## Proteasome regulatory non-ATPase subunit 7 (TCDM_05794) in Trypanosoma cruzi

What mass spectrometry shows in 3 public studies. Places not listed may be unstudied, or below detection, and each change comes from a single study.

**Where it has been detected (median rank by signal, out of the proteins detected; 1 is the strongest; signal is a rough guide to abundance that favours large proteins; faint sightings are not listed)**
* cultured cells  rank 690 of 3200 (3 studies, 680 to 1200)
* cultured cells (Trypanosoma cruzi with Rattus norvegicus)  rank 1200 of 3100 (1 study)
* cultured cells  rank 950 of 1900 (1 study)